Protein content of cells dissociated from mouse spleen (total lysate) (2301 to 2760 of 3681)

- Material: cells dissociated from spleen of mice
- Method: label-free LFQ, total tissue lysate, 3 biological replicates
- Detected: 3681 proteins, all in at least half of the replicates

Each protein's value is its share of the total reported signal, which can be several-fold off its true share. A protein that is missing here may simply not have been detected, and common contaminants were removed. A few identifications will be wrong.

gene,protein_name,abundance (ppm),seen_in
Endog,"Endonuclease G, mitochondrial",30,3/3
Cops7a,COP9 signalosome complex subunit 7a,30,3/3
Rab3gap1,Rab3 GTPase-activating protein catalytic subunit,30,3/3
Dis3l2,DIS3-like exonuclease 2,30,3/3
Sypl1,Synaptophysin-like protein 1,30,3/3
Dnase2,Deoxyribonuclease-2-alpha,30,3/3
Aarsd1,Alanyl-tRNA editing protein Aarsd1,30,3/3
Nedd4,E3 ubiquitin-protein ligase NEDD4,29,3/3
Dffb,DNA fragmentation factor subunit beta,29,3/3
Slc25a24,Mitochondrial adenyl nucleotide antiporter SLC25A24,29,3/3
Nck1,SH2/SH3 adapter protein Nck1,29,3/3
Ciapin1,Anamorsin,29,3/3
Upf2,Regulator of nonsense transcripts 2,29,3/3
Tmem256,Transmembrane protein 256,29,3/3
Ythdf1,YTH domain-containing family protein 1,29,3/3
Cyp4f3,Cytochrome P450 4F3,29,3/3
Ppp2r1b,Serine/threonine-protein phosphatase 2A 65 kDa regulatory subunit A beta isoform,29,3/3
Uck1,Uridine-cytidine kinase 1,29,3/3
Polr1c,DNA-directed RNA polymerases I and III subunit RPAC1,29,3/3
Dcaf11,DDB1- and CUL4-associated factor 11,29,3/3
Bsg,Basigin,29,3/3
Ube2g2,Ubiquitin-conjugating enzyme E2 G2,29,3/3
Nup62,Nuclear pore glycoprotein p62,29,3/3
Rfc2,Replication factor C subunit 2,29,3/3
Mettl16,RNA N(6)-adenosine-methyltransferase METTL16,29,3/3
Frg1,Protein FRG1,29,3/3
Plcg1,"1-phosphatidylinositol 4,5-bisphosphate phosphodiesterase gamma-1",29,3/3
Srpra,Signal recognition particle receptor subunit alpha,29,3/3
Alox15,Polyunsaturated fatty acid lipoxygenase ALOX15,29,3/3
Kmt2d,Histone-lysine N-methyltransferase 2D,29,2/3
Tut7,Terminal uridylyltransferase 7,29,3/3
Sart1,U4/U6.U5 tri-snRNP-associated protein 1,29,3/3
Klc1,Kinesin light chain 1,29,3/3
Mtx1,Metaxin-1,29,3/3
Synrg,Synergin gamma,29,3/3
Snrpc,U1 small nuclear ribonucleoprotein C,29,3/3
Atp8a1,Phospholipid-transporting ATPase IA,29,3/3
Pofut1,GDP-fucose protein O-fucosyltransferase 1,29,3/3
Elp3,Elongator complex protein 3,29,3/3
Dctn4,Dynactin subunit 4,29,3/3
Ncstn,Nicastrin,29,3/3
Dlgap4,Disks large-associated protein 4,29,3/3
P01645,Ig kappa chain V-V region HP 93G7,29,3/3
Nubp2,Cytosolic Fe-S cluster assembly factor NUBP2,28,3/3
Nubp1,Cytosolic Fe-S cluster assembly factor NUBP1,28,3/3
Bola1,BolA-like protein 1,28,3/3
Gne,Bifunctional UDP-N-acetylglucosamine 2-epimerase/N-acetylmannosamine kinase,28,3/3
Cd84,SLAM family member 5,28,3/3
Cbr4,3-oxoacyl-[acyl-carrier-protein] reductase,28,3/3
Macrod1,ADP-ribose glycohydrolase MACROD1,28,3/3
Tut1,Speckle targeted PIP5K1A-regulated poly(A) polymerase,28,3/3
Nudcd1,NudC domain-containing protein 1,28,3/3
Man2b2,Epididymis-specific alpha-mannosidase,28,3/3
Cd2,T-cell surface antigen CD2,28,3/3
Oxsm,"3-oxoacyl-[acyl-carrier-protein] synthase, mitochondrial",28,3/3
Mrpl45,Large ribosomal subunit protein mL45,28,3/3
Nfatc2ip,NFATC2-interacting protein,28,3/3
Qrich1,Transcriptional regulator QRICH1,28,3/3
Pxk,PX domain-containing protein kinase-like protein,28,3/3
Itga4,Integrin alpha-4,28,3/3
Nop58,Nucleolar protein 58,28,3/3
Smap1,Stromal membrane-associated protein 1,28,3/3
Rps27l,Small ribosomal subunit protein eS27-like,28,3/3
Sec63,Translocation protein SEC63 homolog,28,3/3
Hebp1,Heme-binding protein 1,28,3/3
Acadsb,"Short/branched chain specific acyl-CoA dehydrogenase, mitochondrial",28,3/3
Cd3g,T-cell surface glycoprotein CD3 gamma chain,28,3/3
Vps33b,Vacuolar protein sorting-associated protein 33B,28,3/3
Mark2,Serine/threonine-protein kinase MARK2,28,3/3
Fnta,Protein farnesyltransferase/geranylgeranyltransferase type-1 subunit alpha,28,3/3
Ptgr2,Prostaglandin reductase 2,28,3/3
Stx12,Syntaxin-12,28,3/3
Cblb,E3 ubiquitin-protein ligase CBL-B,28,3/3
Atp6v0a4,V-type proton ATPase 116 kDa subunit a 4,28,3/3
Lpcat1,Lysophosphatidylcholine acyltransferase 1,28,3/3
Psmd10,26S proteasome non-ATPase regulatory subunit 10,28,3/3
Snx27,Sorting nexin-27,28,3/3
Hscb,Iron-sulfur cluster co-chaperone protein HscB,28,3/3
Cwc15,Spliceosome-associated protein CWC15 homolog,28,3/3
Ubl5,Ubiquitin-like protein 5,28,3/3
Pcyt2,Ethanolamine-phosphate cytidylyltransferase,27,3/3
Rab43,Ras-related protein Rab-43,27,3/3
Mrpl38,Large ribosomal subunit protein mL38,27,3/3
Osbpl9,Oxysterol-binding protein-related protein 9,27,3/3
Vps16,Vacuolar protein sorting-associated protein 16 homolog,27,3/3
Zfr,Zinc finger RNA-binding protein,27,3/3
Gpsm3,G-protein-signaling modulator 3,27,3/3
Emc1,ER membrane protein complex subunit 1,27,3/3
Sptlc2,Serine palmitoyltransferase 2,27,3/3
Pola1,DNA polymerase alpha catalytic subunit,27,3/3
Cmbl,Carboxymethylenebutenolidase homolog,27,3/3
Gfm2,"Ribosome-releasing factor 2, mitochondrial",27,3/3
Mrps18b,Small ribosomal subunit protein mS40,27,3/3
Tmem254,Transmembrane protein 254,27,3/3
Rras,Ras-related protein R-Ras,27,3/3
Tram1,Translocating chain-associated membrane protein 1,27,3/3
Foxo1,Forkhead box protein O1,27,3/3
Gsk3b,Glycogen synthase kinase-3 beta,27,3/3
Far1,Fatty acyl-CoA reductase 1,27,3/3
Abhd16a,Phosphatidylserine lipase ABHD16A,27,3/3
Map2k4,Dual specificity mitogen-activated protein kinase kinase 4,27,3/3
Scaf8,SR-related and CTD-associated factor 8,27,3/3
Cdk6,Cyclin-dependent kinase 6,27,3/3
Tex30,Testis-expressed protein 30,27,3/3
Q9CRC3,UPF0235 protein C15orf40 homolog,27,3/3
Gtf2e2,General transcription factor IIE subunit 2,27,3/3
Arrb1,Beta-arrestin-1,27,3/3
Ncoa3,Nuclear receptor coactivator 3,27,3/3
Nle1,Notchless protein homolog 1,27,3/3
Gsk3a,Glycogen synthase kinase-3 alpha,27,3/3
Gimap5,GTPase IMAP family member 5,27,3/3
Man2c1,Alpha-mannosidase 2C1,27,3/3
Hexim1,Protein HEXIM1,27,3/3
Clcc1,Chloride channel CLIC-like protein 1,27,3/3
Sfxn2,Sideroflexin-2,27,3/3
Rnps1,RNA-binding protein with serine-rich domain 1,27,3/3
Smad3,Mothers against decapentaplegic homolog 3,26,3/3
Stx4,Syntaxin-4,26,3/3
Ifitm3,Interferon-induced transmembrane protein 3,26,3/3
Acot8,Acyl-coenzyme A thioesterase 8,26,3/3
Vwf,von Willebrand factor,26,3/3
Bcs1l,Mitochondrial chaperone BCS1,26,3/3
Nadk2,"NAD kinase 2, mitochondrial",26,3/3
Nup93,Nuclear pore complex protein Nup93,26,3/3
Pip4k2b,Phosphatidylinositol 5-phosphate 4-kinase type-2 beta,26,3/3
Irak4,Interleukin-1 receptor-associated kinase 4,26,3/3
Arid2,AT-rich interactive domain-containing protein 2,26,3/3
Psmg1,Proteasome assembly chaperone 1,26,3/3
Eif2b1,Translation initiation factor eIF2B subunit alpha,26,3/3
Qki,KH domain-containing RNA-binding protein QKI,26,3/3
Alg5,Dolichyl-phosphate beta-glucosyltransferase,26,3/3
Ppcs,Phosphopantothenate--cysteine ligase,26,3/3
Parvg,Gamma-parvin,26,3/3
Naa25,"N-alpha-acetyltransferase 25, NatB auxiliary subunit",26,3/3
Eif2b2,Translation initiation factor eIF2B subunit beta,26,3/3
Rbbp9,Serine hydrolase RBBP9,26,3/3
Ate1,Arginyl-tRNA--protein transferase 1,26,3/3
Soat1,Sterol O-acyltransferase 1,26,3/3
Mrps35,Small ribosomal subunit protein mS35,26,3/3
Mcpt8,Mast cell protease 8,26,3/3
Scaf4,SR-related and CTD-associated factor 4,26,3/3
Rabgap1,Rab GTPase-activating protein 1,26,3/3
Igkv6-17,Immunoglobulin kappa chain variable 6-17,26,3/3
Mcur1,Mitochondrial calcium uniporter regulator 1,26,3/3
Pip4k2c,Phosphatidylinositol 5-phosphate 4-kinase type-2 gamma,26,3/3
Mob3a,MOB kinase activator 3A,26,3/3
Osbpl8,Oxysterol-binding protein-related protein 8,26,3/3
Mov10,Putative helicase MOV-10,26,3/3
Usp15,Ubiquitin carboxyl-terminal hydrolase 15,26,3/3
Pola2,DNA polymerase alpha subunit B,25,3/3
Gcdh,"Glutaryl-CoA dehydrogenase, mitochondrial",25,3/3
Snw1,SNW domain-containing protein 1,25,3/3
Mmp9,Matrix metalloproteinase-9,25,3/3
Spg7,Mitochondrial inner membrane m-AAA protease component paraplegin,25,3/3
Nanp,N-acylneuraminate-9-phosphatase,25,3/3
Xpot,Exportin-T,25,3/3
Usp19,Ubiquitin carboxyl-terminal hydrolase 19,25,3/3
Sirt1,NAD-dependent protein deacetylase sirtuin-1,25,3/3
Sbf1,Myotubularin-related protein 5,25,3/3
Hgh1,Protein HGH1 homolog,25,3/3
Ubfd1,Ubiquitin domain-containing protein UBFD1,25,3/3
Cds2,Phosphatidate cytidylyltransferase 2,25,3/3
Mrps31,Small ribosomal subunit protein mS31,25,3/3
Ctsg,Cathepsin G,25,3/3
Uckl1,Uridine-cytidine kinase-like 1,25,3/3
Cd6,T-cell differentiation antigen CD6,25,3/3
Prkcq,Protein kinase C theta type,25,3/3
Hdgfl2,Hepatoma-derived growth factor-related protein 2,25,3/3
Trrap,Transformation/transcription domain-associated protein,25,2/3
Psd4,PH and SEC7 domain-containing protein 4,25,3/3
Trim21,E3 ubiquitin-protein ligase TRIM21,25,3/3
Gba1,Lysosomal acid glucosylceramidase,25,3/3
Cdk11b,Cyclin-dependent kinase 11B,25,3/3
Mrpl58,Large ribosomal subunit protein mL62,25,3/3
Fam98a,Protein FAM98A,25,3/3
Rhot1,Mitochondrial Rho GTPase 1,25,3/3
Oas1a,2'-5'-oligoadenylate synthase 1A,25,3/3
Mycbp2,E3 ubiquitin-protein ligase MYCBP2,25,3/3
Trex1,Three-prime repair exonuclease 1,25,3/3
Znrd2,Protein ZNRD2,25,3/3
Otulin,Ubiquitin thioesterase otulin,25,3/3
Aacs,Acetoacetyl-CoA synthetase,25,3/3
Colgalt1,Procollagen galactosyltransferase 1,25,3/3
Nup50,Nuclear pore complex protein Nup50,25,3/3
Mrpl18,Large ribosomal subunit protein uL18m,25,3/3
Pus1,Pseudouridylate synthase 1 homolog,25,3/3
Cd48,CD48 antigen,25,3/3
Helb,DNA helicase B,25,3/3
Coasy,Bifunctional coenzyme A synthase,25,3/3
Prkaca,cAMP-dependent protein kinase catalytic subunit alpha,25,3/3
Usp8,Ubiquitin carboxyl-terminal hydrolase 8,25,3/3
Fam114a2,Protein FAM114A2,25,3/3
Eno3,Beta-enolase,25,3/3
Arhgef18,Rho guanine nucleotide exchange factor 18,24,3/3
Wdr91,WD repeat-containing protein 91,24,3/3
Rngtt,mRNA-capping enzyme,24,3/3
Cers2,Ceramide synthase 2,24,2/3
Trim33,E3 ubiquitin-protein ligase TRIM33,24,3/3
Fbl,rRNA 2'-O-methyltransferase fibrillarin,24,3/3
Ppp1r2,Protein phosphatase inhibitor 2,24,3/3
Edf1,Endothelial differentiation-related factor 1,24,3/3
Dpy30,Protein dpy-30 homolog,24,3/3
Rprd2,Regulation of nuclear pre-mRNA domain-containing protein 2,24,2/3
Adam10,Disintegrin and metalloproteinase domain-containing protein 10,24,3/3
Golga5,Golgin subfamily A member 5,24,3/3
Mtr,Methionine synthase,24,3/3
Ppp1cc,Serine/threonine-protein phosphatase PP1-gamma catalytic subunit,24,3/3
P01878,Ig alpha chain C region,24,3/3
Cdc16,Cell division cycle protein 16 homolog,24,3/3
Stap1,Signal-transducing adaptor protein 1,24,3/3
Nelfa,Negative elongation factor A,24,3/3
Mylk,"Myosin light chain kinase, smooth muscle",24,3/3
Mrpl53,Large ribosomal subunit protein mL53,24,3/3
Epn1,Epsin-1,24,3/3
Lin7c,Protein lin-7 homolog C,24,3/3
Pcyt1a,Choline-phosphate cytidylyltransferase A,24,3/3
Nisch,Nischarin,24,3/3
Mepce,7SK snRNA methylphosphate capping enzyme,24,3/3
Sf3b6,Splicing factor 3B subunit 6,24,3/3
Akr1b8,Aldose reductase-related protein 2,24,3/3
Adrm1,Proteasomal ubiquitin receptor ADRM1,24,2/3
Mrps30,Large ribosomal subunit protein mL65,24,3/3
Ceacam1,Cell adhesion molecule CEACAM1,24,3/3
Cd72,B-cell differentiation antigen CD72,24,3/3
Slc39a7,Zinc transporter SLC39A7,24,3/3
Qtrt1,Queuine tRNA-ribosyltransferase catalytic subunit 1,24,3/3
Sra1,Steroid receptor RNA activator 1,24,3/3
Cd81,CD81 antigen,24,3/3
Ube2o,(E3-independent) E2 ubiquitin-conjugating enzyme UBE2O,24,3/3
Daxx,Death domain-associated protein 6,24,3/3
Usp25,Ubiquitin carboxyl-terminal hydrolase 25,24,3/3
Synj2bp,Synaptojanin-2-binding protein,24,3/3
Cdk9,Cyclin-dependent kinase 9,23,3/3
Washc5,WASH complex subunit 5,23,3/3
Snx4,Sorting nexin-4,23,3/3
Kpna3,Importin subunit alpha-4,23,3/3
Cd177,CD177 antigen,23,3/3
Fip1l1,Pre-mRNA 3'-end-processing factor FIP1,23,3/3
Atg7,Ubiquitin-like modifier-activating enzyme ATG7,23,3/3
Znf207,BUB3-interacting and GLEBS motif-containing protein ZNF207,23,3/3
Pum1,Pumilio homolog 1,23,3/3
Slc27a4,Long-chain fatty acid transport protein 4,23,3/3
Ythdf2,YTH domain-containing family protein 2,23,3/3
Gga1,ADP-ribosylation factor-binding protein GGA1,23,3/3
Ramac,RNA guanine-N7 methyltransferase activating subunit,23,3/3
Arsb,Arylsulfatase B,23,3/3
Chm,Rab proteins geranylgeranyltransferase component A 1,23,3/3
Gnaq,Guanine nucleotide-binding protein G(q) subunit alpha,23,3/3
Cdk19/Cdk8,Cyclin-dependent kinase 19,23,3/3
Nedd8,Ubiquitin-like protein NEDD8,23,2/3
Ets1,Protein C-ets-1,23,3/3
Ccdc93,Coiled-coil domain-containing protein 93,23,3/3
Chchd4,Mitochondrial intermembrane space import and assembly protein 40,23,3/3
Mfge8,Lactadherin,23,3/3
Suox,"Sulfite oxidase, mitochondrial",23,3/3
Slc16a1,Monocarboxylate transporter 1,23,3/3
Fhod1,FH1/FH2 domain-containing protein 1,23,3/3
Bysl,Bystin,23,3/3
Rala,Ras-related protein Ral-A,23,2/3
Tbk1,Serine/threonine-protein kinase TBK1,23,3/3
Lxn,Latexin,23,3/3
Kmo,Kynurenine 3-monooxygenase,23,3/3
Psmg2,Proteasome assembly chaperone 2,23,3/3
Gaa,Lysosomal alpha-glucosidase,23,3/3
Dnajb6,DnaJ homolog subfamily B member 6,23,3/3
Ripk1,Receptor-interacting serine/threonine-protein kinase 1,23,3/3
Dnajc11,DnaJ homolog subfamily C member 11,23,3/3
Slc15a4,Solute carrier family 15 member 4,23,3/3
Tsg101,Tumor susceptibility gene 101 protein,23,3/3
Gss,Glutathione synthetase,23,3/3
Sp1,Transcription factor Sp1,23,3/3
Eif2d,Eukaryotic translation initiation factor 2D,23,3/3
Arl1,ADP-ribosylation factor-like protein 1,23,3/3
Ranbp9,Ran-binding protein 9,23,3/3
Lmf2,Lipase maturation factor 2,23,3/3
Mtch1,Mitochondrial carrier homolog 1,23,3/3
Wdr37,WD repeat-containing protein 37,23,3/3
Ntan1,Protein N-terminal asparagine amidohydrolase,23,3/3
Prpf39,Pre-mRNA-processing factor 39,22,3/3
Dhx29,ATP-dependent RNA helicase DHX29,22,3/3
Galnt1,Polypeptide N-acetylgalactosaminyltransferase 1,22,3/3
Atpaf2,ATP synthase mitochondrial F1 complex assembly factor 2,22,3/3
Otulinl,Inactive ubiquitin thioesterase OTULINL,22,3/3
Kdm3b,Lysine-specific demethylase 3B,22,3/3
Lrch1,Leucine-rich repeat and calponin homology domain-containing protein 1,22,3/3
Ube4a,Ubiquitin conjugation factor E4 A,22,3/3
Pacsin1,Protein kinase C and casein kinase substrate in neurons protein 1,22,3/3
Abitram,Protein Abitram,22,3/3
Ppp1r18,Phostensin,22,3/3
Rabif,Guanine nucleotide exchange factor MSS4,22,3/3
Cd68,Macrosialin,22,3/3
P01852,T-cell receptor beta-1 chain C region,22,3/3
Sec11c,Signal peptidase complex catalytic subunit SEC11C,22,3/3
Nup155,Nuclear pore complex protein Nup155,22,3/3
Dad1,Dolichyl-diphosphooligosaccharide--protein glycosyltransferase subunit DAD1,22,3/3
Prkar2a,cAMP-dependent protein kinase type II-alpha regulatory subunit,22,3/3
Mtpap,"Poly(A) RNA polymerase, mitochondrial",22,3/3
Pigt,GPI-anchor transamidase component PIGT,22,3/3
Tamm41,"Phosphatidate cytidylyltransferase, mitochondrial",22,3/3
Rbbp6,E3 ubiquitin-protein ligase RBBP6,22,3/3
Cyp20a1,Cytochrome P450 20A1,22,3/3
Gid8,Glucose-induced degradation protein 8 homolog,22,3/3
Pum2,Pumilio homolog 2,22,3/3
Coq8a,"Atypical kinase COQ8A, mitochondrial",22,3/3
Ubqln4,Ubiquilin-4,22,3/3
Actr1b,Beta-centractin,22,2/3
Trim65,E3 ubiquitin-protein ligase TRIM65,22,3/3
Zzef1,Zinc finger ZZ-type and EF-hand domain-containing protein 1,22,3/3
Dctpp1,dCTP pyrophosphatase 1,22,3/3
Fcgr2,Low affinity immunoglobulin gamma Fc region receptor II,22,3/3
Seh1l,Nucleoporin SEH1,22,3/3
Arfgef1,Brefeldin A-inhibited guanine nucleotide-exchange protein 1,22,3/3
Cdc23,Cell division cycle protein 23 homolog,22,3/3
Usp10,Ubiquitin carboxyl-terminal hydrolase 10,22,3/3
Abcg3,ATP-binding cassette sub-family G member 3,22,3/3
Rfk,Riboflavin kinase,22,3/3
Itch,E3 ubiquitin-protein ligase Itchy,22,3/3
Ano6,Anoctamin-6,22,3/3
Isy1,Pre-mRNA-splicing factor ISY1 homolog,22,3/3
Nsdhl,"Sterol-4-alpha-carboxylate 3-dehydrogenase, decarboxylating",22,3/3
Prim1,DNA primase small subunit,22,3/3
Limd1,LIM domain-containing protein 1,22,3/3
Nr3c1,Glucocorticoid receptor,21,3/3
Cbx1,Chromobox protein homolog 1,21,3/3
Znf622,Cytoplasmic 60S subunit biogenesis factor ZNF622,21,3/3
Paip1,Polyadenylate-binding protein-interacting protein 1,21,3/3
Psmg4,Proteasome assembly chaperone 4,21,3/3
Acsl4,Long-chain-fatty-acid--CoA ligase 4,21,3/3
Pyhin1/Ifi214,Pyrin and HIN domain-containing protein 1,21,3/3
Cstf1,Cleavage stimulation factor subunit 1,21,3/3
Fscn1,Fascin,21,3/3
Taco1,Translational activator of cytochrome c oxidase 1,21,3/3
Unc45a,Protein unc-45 homolog A,21,3/3
Sar1b,Small COPII coat GTPase SAR1B,21,2/3
Vps11,Vacuolar protein sorting-associated protein 11 homolog,21,3/3
Ipcef1,Interactor protein for cytohesin exchange factors 1,21,3/3
Engase,Cytosolic endo-beta-N-acetylglucosaminidase,21,3/3
Mrpl28,Large ribosomal subunit protein bL28m,21,3/3
Rdh11,Retinol dehydrogenase 11,21,3/3
Fdps,Farnesyl pyrophosphate synthase,21,3/3
Rpap3,RNA polymerase II-associated protein 3,21,3/3
Chmp6,Charged multivesicular body protein 6,21,2/3
Prkar2b,cAMP-dependent protein kinase type II-beta regulatory subunit,21,3/3
Mtx2,Metaxin-2,21,3/3
Rcn1,Reticulocalbin-1,21,3/3
Wdr4,tRNA (guanine-N(7)-)-methyltransferase non-catalytic subunit WDR4,21,3/3
Mef2d,Myocyte-specific enhancer factor 2D,21,3/3
Bag5,BAG family molecular chaperone regulator 5,21,3/3
Fmr1,Fragile X messenger ribonucleoprotein 1,21,3/3
Mcat,"Malonyl-CoA-acyl carrier protein transacylase, mitochondrial",21,3/3
Ptges2,Prostaglandin E synthase 2,21,3/3
Armc6,Armadillo repeat-containing protein 6,21,3/3
Mia3,Transport and Golgi organization protein 1 homolog,21,3/3
Pdp1,"[Pyruvate dehydrogenase [acetyl-transferring]]-phosphatase 1, mitochondrial",21,3/3
Trmt10c,tRNA methyltransferase 10 homolog C,21,3/3
Dtx3l,E3 ubiquitin-protein ligase DTX3L,21,3/3
Rftn1,Raftlin,21,3/3
Agpat1,1-acyl-sn-glycerol-3-phosphate acyltransferase alpha,21,3/3
Stx6,Syntaxin-6,21,3/3
Sqstm1,Sequestosome-1,21,3/3
Gphn,Gephyrin,21,3/3
Malt1,Mucosa-associated lymphoid tissue lymphoma translocation protein 1 homolog,21,3/3
Smc2,Structural maintenance of chromosomes protein 2,21,3/3
Tia1,Cytotoxic granule associated RNA binding protein TIA1,21,3/3
Blnk,B-cell linker protein,21,3/3
Dhrs7b,Dehydrogenase/reductase SDR family member 7B,21,3/3
Rbm4,RNA-binding protein 4,20,3/3
Icam2,Intercellular adhesion molecule 2,20,3/3
Emc7,Endoplasmic reticulum membrane protein complex subunit 7,20,3/3
Ddah2,Putative hydrolase DDAH2,20,3/3
Tprg1l,Tumor protein p63-regulated gene 1-like protein,20,3/3
Prxl2b,Prostamide/prostaglandin F synthase,20,3/3
Plekhf2,Pleckstrin homology domain-containing family F member 2,20,3/3
Sephs2,"Selenide, water dikinase 2",20,3/3
Alg10b,"Dol-P-Glc:Glc(2)Man(9)GlcNAc(2)-PP-Dol alpha-1,2-glucosyltransferase",20,3/3
U2surp,U2 snRNP-associated SURP motif-containing protein,20,3/3
Aga,N(4)-(beta-N-acetylglucosaminyl)-L-asparaginase,20,3/3
Luc7l,Putative RNA-binding protein Luc7-like 1,20,3/3
Sirpa,Tyrosine-protein phosphatase non-receptor type substrate 1,20,3/3
Dhodh,"Dihydroorotate dehydrogenase (quinone), mitochondrial",20,3/3
Tbxas1,Thromboxane-A synthase,20,3/3
Irf3,Interferon regulatory factor 3,20,3/3
Cdk13,Cyclin-dependent kinase 13,20,3/3
Dglucy,"D-glutamate cyclase, mitochondrial",20,3/3
Tubg1/Tubg2,Tubulin gamma-1 chain,20,3/3
Ccnt1,Cyclin-T1,20,3/3
Irf5,Interferon regulatory factor 5,20,3/3
Nup98,Nuclear pore complex protein Nup98-Nup96,20,3/3
Crk,Adapter molecule crk,20,3/3
Carnmt1,Carnosine N-methyltransferase,20,3/3
Iscu,Iron-sulfur cluster assembly enzyme ISCU,20,3/3
Aldh3b1,Aldehyde dehydrogenase family 3 member B1,20,3/3
Ints7,Integrator complex subunit 7,20,3/3
H6pd,GDH/6PGL endoplasmic bifunctional protein,20,3/3
Strn3,Striatin-3,20,3/3
Cbx5,Chromobox protein homolog 5,20,3/3
Pdpk1,3-phosphoinositide-dependent protein kinase 1,20,3/3
Tax1bp1,Tax1-binding protein 1 homolog,20,3/3
Sts,Steryl-sulfatase,20,3/3
Sell,L-selectin,20,3/3
Carm1,Histone-arginine methyltransferase CARM1,20,3/3
Nubpl,Iron-sulfur cluster transfer protein NUBPL,20,3/3
Faim,Fas apoptotic inhibitory molecule 1,20,3/3
Washc4,WASH complex subunit 4,20,3/3
Dhx30,ATP-dependent RNA helicase DHX30,20,3/3
Fcer1g,High affinity immunoglobulin epsilon receptor subunit gamma,20,3/3
Gcsh,"Glycine cleavage system H protein, mitochondrial",20,3/3
Degs1,Sphingolipid delta(4)-desaturase DES1,20,3/3
Lars2,"Probable leucine--tRNA ligase, mitochondrial",20,3/3
Polr2j,DNA-directed RNA polymerase II subunit RPB11,20,3/3
Galt,Galactose-1-phosphate uridylyltransferase,20,3/3
Mtor,Serine/threonine-protein kinase mTOR,20,3/3
Ldah,Lipid droplet-associated hydrolase,20,3/3
Ciao2b,Cytosolic iron-sulfur assembly component 2B,19,3/3
Toe1,Target of EGR1 protein 1,19,3/3
Ngly1,Peptide-N(4)-(N-acetyl-beta-glucosaminyl)asparagine amidase,19,3/3
Oard1,ADP-ribose glycohydrolase OARD1,19,3/3
Flot1,Flotillin-1,19,3/3
Rabep1,Rab GTPase-binding effector protein 1,19,3/3
Nosip,Nitric oxide synthase-interacting protein,19,3/3
Ddx46,Probable ATP-dependent RNA helicase DDX46,19,3/3
Polr2i,DNA-directed RNA polymerase II subunit RPB9,19,3/3
Rbck1,RanBP-type and C3HC4-type zinc finger-containing protein 1,19,3/3
Parg,Poly(ADP-ribose) glycohydrolase,19,3/3
Tmem30a,Cell cycle control protein 50A,19,3/3
Rp2,Protein XRP2,19,3/3
Pstpip1,Proline-serine-threonine phosphatase-interacting protein 1,19,3/3
Tm9sf4,Transmembrane 9 superfamily member 4,19,2/3
Akt1,RAC-alpha serine/threonine-protein kinase,19,3/3
Nhlrc3,NHL repeat-containing protein 3,19,3/3
Prmt3,Protein arginine N-methyltransferase 3,19,3/3
Vps28,Vacuolar protein sorting-associated protein 28 homolog,19,3/3
Exoc2,Exocyst complex component 2,19,3/3
Uprt,Uracil phosphoribosyltransferase homolog,19,3/3
Ndufaf3,NADH dehydrogenase [ubiquinone] 1 alpha subcomplex assembly factor 3,19,3/3
Ubr7,Putative E3 ubiquitin-protein ligase UBR7,19,3/3
Aspscr1,Tether containing UBX domain for GLUT4,19,3/3
Shc1,SHC-transforming protein 1,19,3/3
Trappc12,Trafficking protein particle complex subunit 12,19,3/3
Ctu2,Cytoplasmic tRNA 2-thiolation protein 2,19,3/3
Mrps21,Small ribosomal subunit protein bS21m,19,3/3
Srsf10,Serine/arginine-rich splicing factor 10,19,2/3
Mtif2,"Translation initiation factor IF-2, mitochondrial",19,3/3
Lage3,EKC/KEOPS complex subunit Lage3,19,3/3
Bud31,Protein BUD31 homolog,19,3/3
Fli1,Friend leukemia integration 1 transcription factor,19,3/3
Pfdn6,Prefoldin subunit 6,19,3/3
Max,Protein max,19,3/3
Mrpl47,Large ribosomal subunit protein uL29m,19,3/3
Ankrd17,Ankyrin repeat domain-containing protein 17,19,3/3
Dcaf1,DDB1- and CUL4-associated factor 1,19,3/3
Trim14,Tripartite motif-containing protein 14,19,3/3
Znf143,Zinc finger protein 143,19,2/3
Lnpk,Endoplasmic reticulum junction formation protein lunapark,19,3/3
Daglb,Diacylglycerol lipase-beta,19,3/3
Elp2,Elongator complex protein 2,19,3/3
Zgpat,Zinc finger CCCH-type with G patch domain-containing protein,19,3/3
Wdr55,WD repeat-containing protein 55,19,3/3
Ap1g2,AP-1 complex subunit gamma-like 2,18,3/3
Rmdn1,Regulator of microtubule dynamics protein 1,18,3/3